Triticum aestivum LOC123041764, 60S ribosomal protein L11 [A0A3B5XX39]

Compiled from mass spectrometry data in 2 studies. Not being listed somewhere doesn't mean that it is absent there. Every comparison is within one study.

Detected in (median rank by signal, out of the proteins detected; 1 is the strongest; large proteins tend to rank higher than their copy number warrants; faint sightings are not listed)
- leaf; rank 130 of 4100 (1 study)
- wheat flour; rank 160 of 1900 (1 study)
- sourdough (microbial community with Triticum aestivum); rank 190 of 2500 (1 study)